**C24G6.8 (Probable peptidyl-tRNA hydrolase 2) in Caenorhabditis elegans**

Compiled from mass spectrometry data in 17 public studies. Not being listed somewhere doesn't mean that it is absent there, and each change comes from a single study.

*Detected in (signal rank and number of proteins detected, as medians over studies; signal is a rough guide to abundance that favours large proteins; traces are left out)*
- embryo — #1000 of 1900 (1 study)
- whole worm — #880 of 1400 (1 study)
- whole organism — #2400 of 5100 (3 studies, 1300 to 3000)
- whole body — #2500 of 5200 (6 studies, 1300 to 3400)
- whole animal — #2400 of 4300 (3 studies, 1100 to 3100)
- young adult — #2800 of 4900 (1 study)
- L4 larva — #3500 of 6000 (1 study)

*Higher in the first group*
- day 5 vs day 1 of adulthood, wild type [whole adult C. elegans worms]: 2.6-fold (n=4)
- daf-2(e1370) vs wild type, both at day 15 of adulthood [whole adult C. elegans worms]: 5.1-fold (n=4)
- tif-1A RNAi vs control RNAi at adult day 12 [whole adult Caenorhabditis elegans worms fed E. coli HT115]: 1.6-fold (n=5)
- cisplatin (300 ug/ml, 6 h) vs untreated [1-day-old adult Caenorhabditis elegans wild-type worms]: 1.6-fold (n=4)

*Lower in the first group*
- day 15 vs day 1 of adulthood, wild type [whole adult C. elegans worms]: 3.5-fold (n=4)